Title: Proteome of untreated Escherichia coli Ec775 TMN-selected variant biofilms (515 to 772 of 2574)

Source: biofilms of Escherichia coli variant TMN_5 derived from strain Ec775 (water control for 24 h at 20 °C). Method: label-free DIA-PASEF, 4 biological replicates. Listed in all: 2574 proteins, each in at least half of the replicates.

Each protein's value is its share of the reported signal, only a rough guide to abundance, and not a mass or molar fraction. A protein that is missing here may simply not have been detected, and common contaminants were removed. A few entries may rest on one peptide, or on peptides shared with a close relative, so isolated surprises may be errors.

- tyrS Tyrosine--tRNA ligase [P0AGJ9] [410 ppm]
- moaB Molybdenum cofactor biosynthesis protein B [P0AEZ9] [400 ppm]
- prfC Peptide chain release factor RF3 [P0A7I4] [400 ppm]
- rodZ Cytoskeleton protein RodZ [P27434] [400 ppm]
- ndh Type II NADH:quinone oxidoreductase [P00393] [390 ppm]
- nuoA NADH-quinone oxidoreductase subunit A [P0AFC3] [390 ppm]
- yggN Uncharacterized protein YggN [P0ADS9] [390 ppm]
- rpmH Large ribosomal subunit protein bL34 [P0A7P5] [390 ppm]
- ribE 6,7-dimethyl-8-ribityllumazine synthase [P61714] [390 ppm]
- nrdR Transcriptional repressor NrdR [P0A8D0] [380 ppm]
- malM Maltose operon periplasmic protein [P03841] [380 ppm]
- katE Catalase HPII [P21179] [380 ppm]
- xthA Exodeoxyribonuclease III [P09030] [380 ppm]
- tldD Metalloprotease TldD [P0AGG8] [380 ppm]
- rlmB 23S rRNA (guanosine-2'-O-)-methyltransferase RlmB [P63177] [380 ppm]
- nemA N-ethylmaleimide reductase [P77258] [380 ppm]
- purE N5-carboxyaminoimidazole ribonucleotide mutase [P0AG18] [380 ppm]
- purR HTH-type transcriptional repressor PurR [P0ACP7] [380 ppm]
- lptD LPS-assembly protein LptD [P31554] [380 ppm]
- ybiT Probable ATP-binding protein YbiT [P0A9U3] [380 ppm]
- rlmN Dual-specificity RNA methyltransferase RlmN [P36979] [380 ppm]
- yicC Endoribonuclease YicC [P23839] [380 ppm]
- cdd Cytidine deaminase [P0ABF6] [380 ppm]
- pmbA Metalloprotease PmbA [P0AFK0] [370 ppm]
- roxA Ribosomal protein uL16 3-hydroxylase [P27431] [370 ppm]
- yceF 7-methyl-GTP pyrophosphatase [P0A729] [370 ppm]
- rlpA Endolytic peptidoglycan transglycosylase RlpA [P10100] [370 ppm]
- yihU 3-sulfolactaldehyde reductase [P0A9V8] [370 ppm]
- cyoB Cytochrome bo(3) ubiquinol oxidase subunit 1 [P0ABI8] [360 ppm]
- rsuA Ribosomal small subunit pseudouridine synthase A [P0AA43] [360 ppm]
- fmt Methionyl-tRNA formyltransferase [P23882] [360 ppm]
- tolR Tol-Pal system protein TolR [P0ABV6] [360 ppm]
- argD Acetylornithine/succinyldiaminopimelate aminotransferase [P18335] [360 ppm]
- polA DNA polymerase I [P00582] [360 ppm]
- gmk Guanylate kinase [P60546] [360 ppm]
- mtnN 5'-methylthioadenosine/S-adenosylhomocysteine nucleosidase [P0AF12] [360 ppm]
- gltL Glutamate/aspartate import ATP-binding protein GltL [P0AAG3] [350 ppm]
- engB Probable GTP-binding protein EngB [P0A6P7] [350 ppm]
- def Peptide deformylase [P0A6K3] [350 ppm]
- gldA Glycerol dehydrogenase [P0A9S5] [350 ppm]
- ansB L-asparaginase 2 [P00805] [350 ppm]
- lolB Outer-membrane lipoprotein LolB [P61320] [350 ppm]
- psd Phosphatidylserine decarboxylase proenzyme [P0A8K1] [350 ppm]
- sdaA L-serine dehydratase 1 [P16095] [350 ppm]
- gmhB D-glycero-beta-D-manno-heptose-1,7-bisphosphate 7-phosphatase [P63228] [350 ppm]
- hslO 33 kDa chaperonin [P0A6Y5] [350 ppm]
- nadE NH(3)-dependent NAD(+) synthetase [P18843] [350 ppm]
- fhuA Ferrichrome outer membrane transporter/phage receptor [P06971] [350 ppm]
- ddlB D-alanine--D-alanine ligase B [P07862] [350 ppm]
- panC Pantothenate synthetase [P31663] [350 ppm]
- yqjG Glutathionyl-hydroquinone reductase YqjG [P42620] [350 ppm]
- bcsB Cyclic di-GMP-binding protein [P37652] [340 ppm]
- mog Molybdopterin adenylyltransferase [P0AF03] [340 ppm]
- mlaD Intermembrane phospholipid transport system binding protein MlaD [P64604] [340 ppm]
- trmJ tRNA (cytidine/uridine-2'-O-)-methyltransferase TrmJ [P0AE01] [340 ppm]
- csgC Curli assembly protein CsgC [P52107] [340 ppm]
- hdeB Acid stress chaperone HdeB [P0AET2] [340 ppm]
- pdxI Pyridoxine 4-dehydrogenase [P25906] [340 ppm]
- cysI Sulfite reductase [NADPH] hemoprotein beta-component [P17846] [340 ppm]
- pstS Phosphate-binding protein PstS [P0AG82] [330 ppm]
- tyrB Aromatic-amino-acid aminotransferase [P04693] [330 ppm]
- mtlD Mannitol-1-phosphate 5-dehydrogenase [P09424] [330 ppm]
- pyrF Orotidine 5'-phosphate decarboxylase [P08244] [330 ppm]
- pheA Bifunctional chorismate mutase/prephenate dehydratase [P0A9J8] [330 ppm]
- aroB 3-dehydroquinate synthase [P07639] [330 ppm]
- yebV Uncharacterized protein YebV [P64503] [330 ppm]
- fabZ 3-hydroxyacyl-[acyl-carrier-protein] dehydratase FabZ [P0A6Q6] [330 ppm]
- actP Cation/acetate symporter ActP [P32705] [330 ppm]
- ribC Riboflavin synthase [P0AFU8] [330 ppm]
- hemX Protein HemX [P09127] [320 ppm]
- folP Dihydropteroate synthase [P0AC13] [320 ppm]
- pyrH Uridylate kinase [P0A7E9] [320 ppm]
- nuoF NADH-quinone oxidoreductase subunit F [P31979] [320 ppm]
- nagD Ribonucleotide monophosphatase NagD [P0AF24] [320 ppm]
- yfbU UPF0304 protein YfbU [P0A8W8] [320 ppm]
- efeO Iron uptake system component EfeO [P0AB24] [320 ppm]
- prc Tail-specific protease [P23865] [320 ppm]
- glnS Glutamine--tRNA ligase [P00962] [320 ppm]
- argS Arginine--tRNA ligase [P11875] [320 ppm]
- yebY Uncharacterized protein YebY [P64506] [320 ppm]
- malP Maltodextrin phosphorylase [P00490] [320 ppm]
- glgA Glycogen synthase [P0A6U8] [320 ppm]
- rnb Exoribonuclease 2 [P30850] [320 ppm]
- yjbD Uncharacterized protein YjbD [P32685] [320 ppm]
- yagU Inner membrane protein YagU [P0AAA1] [320 ppm]
- aroF Phospho-2-dehydro-3-deoxyheptonate aldolase, Tyr-sensitive [P00888] [320 ppm]
- rimP Ribosome maturation factor RimP [P0A8A8] [320 ppm]
- ugpB sn-glycerol-3-phosphate-binding periplasmic protein UgpB [P0AG80] [320 ppm]
- gnsB Protein GnsB [P77695] [320 ppm]
- ubiE Ubiquinone/menaquinone biosynthesis C-methyltransferase UbiE [P0A887] [320 ppm]
- darP Dual-action ribosomal maturation protein DarP [P0A8X0] [320 ppm]
- ilvC Ketol-acid reductoisomerase (NADP(+)) [P05793] [310 ppm]
- dhaK PEP-dependent dihydroxyacetone kinase, dihydroxyacetone-binding subunit DhaK [P76015] [310 ppm]
- astB N-succinylarginine dihydrolase [P76216] [310 ppm]
- ygfB UPF0149 protein YgfB [P0A8C4] [310 ppm]
- kdgR HTH-type transcriptional regulator KdgR [P76268] [310 ppm]
- gcd Quinoprotein glucose dehydrogenase [P15877] [310 ppm]
- ygiC Putative acid--amine ligase YgiC [P0ADT5] [310 ppm]
- yhhX Uncharacterized oxidoreductase YhhX [P46853] [310 ppm]
- maeB NADP-dependent malic enzyme [P76558] [310 ppm]
- gcvP Glycine dehydrogenase (decarboxylating) [P33195] [310 ppm]
- yghU Disulfide-bond oxidoreductase YghU [Q46845] [300 ppm]
- pdxB Erythronate-4-phosphate dehydrogenase [P05459] [300 ppm]
- sodC Superoxide dismutase [Cu-Zn] [P0AGD1] [300 ppm]
- ydcT Uncharacterized ABC transporter ATP-binding protein YdcT [P77795] [300 ppm]
- fnr Fumarate and nitrate reduction regulatory protein [P0A9E5] [300 ppm]
- amyA Cytoplasmic alpha-amylase [P26612] [300 ppm]
- glmM Phosphoglucosamine mutase [P31120] [300 ppm]
- ypfH Esterase YpfH [P76561] [300 ppm]
- secB Protein-export protein SecB [P0AG86] [300 ppm]
- tolQ Tol-Pal system protein TolQ [P0ABU9] [300 ppm]
- rlmG Ribosomal RNA large subunit methyltransferase G [P42596] [300 ppm]
- yfcH Epimerase family protein YfcH [P77775] [300 ppm]
- maeA NAD-dependent malic enzyme [P26616] [300 ppm]
- narY Respiratory nitrate reductase 2 beta chain [P19318] [300 ppm]
- nuoB NADH-quinone oxidoreductase subunit B [P0AFC7] [300 ppm]
- ppiA Peptidyl-prolyl cis-trans isomerase A [P0AFL3] [300 ppm]
- loiP Metalloprotease LoiP [P25894] [300 ppm]
- ybeL Uncharacterized protein YbeL [P0AAT9] [290 ppm]
- secA Protein translocase subunit SecA [P10408] [290 ppm]
- yfbR 5'-deoxynucleotidase YfbR [P76491] [290 ppm]
- slyA Transcriptional regulator SlyA [P0A8W2] [290 ppm]
- ispG 4-hydroxy-3-methylbut-2-en-1-yl diphosphate synthase (flavodoxin) [P62620] [290 ppm]
- pntB NAD(P) transhydrogenase subunit beta [P0AB67] [290 ppm]
- smpB SsrA-binding protein [P0A832] [290 ppm]
- mdoG Glucans biosynthesis protein G [P33136] [290 ppm]
- pntA NAD(P) transhydrogenase subunit alpha [P07001] [290 ppm]
- yggL Uncharacterized protein YggL [P38521] [290 ppm]
- ushA Protein UshA [P07024] [290 ppm]
- yceI Protein YceI [P0A8X2] [290 ppm]
- artI Putative ABC transporter arginine-binding protein 2 [P30859] [290 ppm]
- rfbA Glucose-1-phosphate thymidylyltransferase 1 [P37744] [290 ppm]
- erpA Iron-sulfur cluster insertion protein ErpA [P0ACC3] [290 ppm]
- yidC Membrane protein insertase YidC [P25714] [290 ppm]
- fadE Acyl-coenzyme A dehydrogenase [Q47146] [290 ppm]
- mrp Iron-sulfur cluster carrier protein [P0AF08] [290 ppm]
- acnA Aconitate hydratase A [P25516] [290 ppm]
- glgP Glycogen phosphorylase [P0AC86] [290 ppm]
- secY Protein translocase subunit SecY [P0AGA2] [290 ppm]
- chaB Putative cation transport regulator ChaB [P0AE63] [290 ppm]
- yaiA Uncharacterized protein YaiA [P0AAN5] [290 ppm]
- dsbC Thiol:disulfide interchange protein DsbC [P0AEG6] [290 ppm]
- fadB Fatty acid oxidation complex subunit alpha [P21177] [280 ppm]
- fabD Malonyl CoA-acyl carrier protein transacylase [P0AAI9] [280 ppm]
- agaR Putative aga operon transcriptional repressor [P0ACK2] [280 ppm]
- yobA Protein YobA [P0AA57] [280 ppm]
- uvrA UvrABC system protein A [P0A698] [280 ppm]
- rsfS Ribosomal silencing factor RsfS [P0AAT6] [280 ppm]
- yeeN Probable transcriptional regulatory protein YeeN [P0A8A2] [280 ppm]
- ddlA D-alanine--D-alanine ligase A [P0A6J8] [280 ppm]
- glpQ Glycerophosphodiester phosphodiesterase, periplasmic [P09394] [280 ppm]
- mpl UDP-N-acetylmuramate--L-alanyl-gamma-D-glutamyl-meso-2,6-diaminoheptandioate ligase [P37773] [280 ppm]
- gloB Hydroxyacylglutathione hydrolase GloB [P0AC84] [280 ppm]
- rsd Regulator of sigma D [P0AFX4] [270 ppm]
- yfcG Disulfide-bond oxidoreductase YfcG [P77526] [270 ppm]
- cmk Cytidylate kinase [P0A6I0] [270 ppm]
- ppnN Pyrimidine/purine nucleotide 5'-monophosphate nucleosidase [P0ADR8] [270 ppm]
- tas Protein tas [P0A9T4] [270 ppm]
- can Carbonic anhydrase 2 [P61517] [270 ppm]
- csgA Major curlin subunit [P28307] [270 ppm]
- corA Magnesium transport protein CorA [P0ABI4] [270 ppm]
- yqfB N(4)-acetylcytidine amidohydrolase [P67603] [270 ppm]
- rimM Ribosome maturation factor RimM [P0A7X6] [270 ppm]
- purU Formyltetrahydrofolate deformylase [P37051] [270 ppm]
- cspB Cold shock-like protein CspB [P36995] [270 ppm]
- dapB 4-hydroxy-tetrahydrodipicolinate reductase [P04036] [270 ppm]
- ftnA Bacterial non-heme ferritin [P0A998] [270 ppm]
- pepT Peptidase T [P29745] [270 ppm]
- mnmA tRNA-specific 2-thiouridylase MnmA [P25745] [270 ppm]
- yeiP Elongation factor P-like protein [P0A6N8] [270 ppm]
- ydbK Probable pyruvate-flavodoxin oxidoreductase [P52647] [260 ppm]
- pxpB 5-oxoprolinase subunit B [P0AAV4] [260 ppm]
- glgC Glucose-1-phosphate adenylyltransferase [P0A6V1] [260 ppm]
- gor Glutathione reductase [P06715] [260 ppm]
- rlmJ Ribosomal RNA large subunit methyltransferase J [P37634] [260 ppm]
- ycgB Uncharacterized protein YcgB [P29013] [260 ppm]
- narZ Respiratory nitrate reductase 2 alpha chain [P19319] [260 ppm]
- ygiM Uncharacterized protein YgiM [P0ADT8] [260 ppm]
- speB Agmatinase [P60651] [260 ppm]
- lpoB Penicillin-binding protein activator LpoB [P0AB38] [260 ppm]
- ilvH Acetolactate synthase isozyme 3 small subunit [P00894] [260 ppm]
- ybcJ Putative RNA-binding protein YbcJ [P0AAS7] [260 ppm]
- minE Cell division topological specificity factor [P0A734] [260 ppm]
- rsgA Small ribosomal subunit biogenesis GTPase RsgA [P39286] [260 ppm]
- lsrG (4S)-4-hydroxy-5-phosphonooxypentane-2,3-dione isomerase [P64461] [260 ppm]
- queD 6-carboxy-5,6,7,8-tetrahydropterin synthase [P65870] [260 ppm]
- aroE Shikimate dehydrogenase (NADP(+)) [P15770] [260 ppm]
- sseA 3-mercaptopyruvate sulfurtransferase [P31142] [260 ppm]
- yjaG Uncharacterized protein YjaG [P32680] [260 ppm]
- katG Catalase-peroxidase [P13029] [260 ppm]
- msrC Free methionine-R-sulfoxide reductase [P76270] [260 ppm]
- yjgR Uncharacterized protein YjgR [P39342] [250 ppm]
- mppA Periplasmic murein peptide-binding protein MppA [P77348] [250 ppm]
- ygiF Inorganic triphosphatase [P30871] [250 ppm]
- lpoA Penicillin-binding protein activator LpoA [P45464] [250 ppm]
- lptE LPS-assembly lipoprotein LptE [P0ADC1] [250 ppm]
- ybaB Nucleoid-associated protein YbaB [P0A8B5] [250 ppm]
- yfcF Glutathione S-transferase YfcF [P77544] [250 ppm]
- gsiB Glutathione-binding protein GsiB [P75797] [250 ppm]
- dcuA C4-dicarboxylate transporter DcuA [P0ABN5] [250 ppm]
- tesB Acyl-CoA thioesterase 2 [P0AGG2] [250 ppm]
- cpxR Transcriptional regulatory protein CpxR [P0AE88] [240 ppm]
- narG Respiratory nitrate reductase 1 alpha chain [P09152] [240 ppm]
- glk Glucokinase [P0A6V8] [240 ppm]
- dld Quinone-dependent D-lactate dehydrogenase [P06149] [240 ppm]
- fbaB Fructose-bisphosphate aldolase class 1 [P0A991] [240 ppm]
- ydcH Uncharacterized protein YdcH [P0ACW6] [240 ppm]
- mlaA Intermembrane phospholipid transport system lipoprotein MlaA [P76506] [240 ppm]
- dbpA ATP-dependent RNA helicase DbpA [P21693] [240 ppm]
- yihX Alpha-D-glucose 1-phosphate phosphatase YihX [P0A8Y3] [240 ppm]
- ydjY Uncharacterized protein YdjY [P76220] [240 ppm]
- dcp Dipeptidyl carboxypeptidase [P24171] [240 ppm]
- sohB Probable protease SohB [P0AG14] [240 ppm]
- dosP Oxygen sensor protein DosP [P76129] [240 ppm]
- potD Spermidine/putrescine-binding periplasmic protein [P0AFK9] [240 ppm]
- tsaC Threonylcarbamoyl-AMP synthase [P45748] [240 ppm]
- mrcB Penicillin-binding protein 1B [P02919] [240 ppm]
- dnaN Beta sliding clamp [P0A988] [240 ppm]
- coaD Phosphopantetheine adenylyltransferase [P0A6I6] [240 ppm]
- argG Argininosuccinate synthase [P0A6E4] [230 ppm]
- ychN Protein YchN [P0AB52] [230 ppm]
- fumD Fumarase D [P0ACX5] [230 ppm]
- ispF 2-C-methyl-D-erythritol 2,4-cyclodiphosphate synthase [P62617] [230 ppm]
- sufC Probable ATP-dependent transporter SufC [P77499] [230 ppm]
- rlmL Ribosomal RNA large subunit methyltransferase K/L [P75864] [230 ppm]
- ygeY Uncharacterized protein YgeY [P65807] [230 ppm]
- yibL Uncharacterized protein YibL [P0ADK8] [230 ppm]
- nirD Nitrite reductase (NADH) small subunit [P0A9I8] [230 ppm]
- nagZ Beta-hexosaminidase [P75949] [230 ppm]
- pyrE Orotate phosphoribosyltransferase [P0A7E3] [230 ppm]
- yjcH Inner membrane protein YjcH [P0AF54] [230 ppm]
- aroA 3-phosphoshikimate 1-carboxyvinyltransferase [P0A6D3] [230 ppm]
- ybaY Uncharacterized lipoprotein YbaY [P77717] [230 ppm]
- glyQ Glycine--tRNA ligase alpha subunit [P00960] [230 ppm]
- rluD Ribosomal large subunit pseudouridine synthase D [P33643] [230 ppm]
- nupC Nucleoside permease NupC [P0AFF2] [230 ppm]
- yheO Uncharacterized protein YheO [P64624] [230 ppm]
- rapA RNA polymerase-associated protein RapA [P60240] [230 ppm]
- lptB Lipopolysaccharide export system ATP-binding protein LptB [P0A9V1] [230 ppm]
- nfsB Oxygen-insensitive NAD(P)H nitroreductase [P38489] [230 ppm]
- aroC Chorismate synthase [P12008] [230 ppm]
- ftsY Signal recognition particle receptor FtsY [P10121] [220 ppm]
- ytfB Cell division protein YtfB [P39310] [220 ppm]
- rlmE Ribosomal RNA large subunit methyltransferase E [P0C0R7] [220 ppm]
- malK Maltose/maltodextrin import ATP-binding protein MalK [P68187] [220 ppm]
- hyaB Hydrogenase-1 large chain [P0ACD8] [220 ppm]
- yjdJ Uncharacterized protein YjdJ [P39274] [220 ppm]
- rnpA Ribonuclease P protein component [P0A7Y8] [220 ppm]
- sixA Phosphohistidine phosphatase SixA [P76502] [220 ppm]
- nlpD Murein hydrolase activator NlpD [P0ADA3] [220 ppm]
- rsmA Ribosomal RNA small subunit methyltransferase A [P06992] [220 ppm]
- poxB Pyruvate dehydrogenase [ubiquinone] [P07003] [220 ppm]
- queF NADPH-dependent 7-cyano-7-deazaguanine reductase [Q46920] [220 ppm]
- relA GTP pyrophosphokinase [P0AG20] [220 ppm]
- ykgM Large ribosomal subunit protein bL31B [P0A7N1] [220 ppm]
- fumB Fumarate hydratase class I, anaerobic [P14407] [220 ppm]
- msyB Acidic protein MsyB [P25738] [220 ppm]
- pepA Cytosol aminopeptidase [P68767] [220 ppm]